# FGD4, Dynamin-1-like protein, Sus scrofa

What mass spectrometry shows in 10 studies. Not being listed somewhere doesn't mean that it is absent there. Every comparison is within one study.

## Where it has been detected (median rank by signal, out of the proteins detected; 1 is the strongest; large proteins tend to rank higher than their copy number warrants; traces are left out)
• cerebral cortex: #150 of 4600 (1 study)
• caudate nucleus: #240 of 5100 (1 study)
• endometrium: #740 of 5100 (1 study)
• stomach fundus: #660 of 2400 (1 study)
• heart: #750 of 2400 (1 study)
• kidney: #1100 of 3300 (1 study)
• liver: #1500 of 5600 (1 study)
• jejunum (Sus scrofa domesticus with Porcine epidemic diarrhea virus): #740 of 1300 (1 study)
• lung: #1500 of 4600 (1 study)
• proximal colon: #1300 of 3500 (1 study)
• jejunum: #830 of 1300 (1 study)
• jejunum: #1400 of 3500 (1 study)
• breast: #1500 of 2200 (1 study)
• cecum: #2100 of 3500 (1 study)
• duodenum: #2300 of 3500 (1 study)
• lung: #4100 of 6100 (1 study)